Large ribosomal subunit protein uL5 (rpl-11), Neurospora crassa [Q7RVN0]

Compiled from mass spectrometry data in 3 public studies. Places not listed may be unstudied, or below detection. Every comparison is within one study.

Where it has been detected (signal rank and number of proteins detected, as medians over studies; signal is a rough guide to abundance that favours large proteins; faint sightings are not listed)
cultured cells  #360 of 3200 (2 studies, 240 to 470)
mycelium  #600 of 3600 (1 study)
conidia  #870 of 3600 (1 study)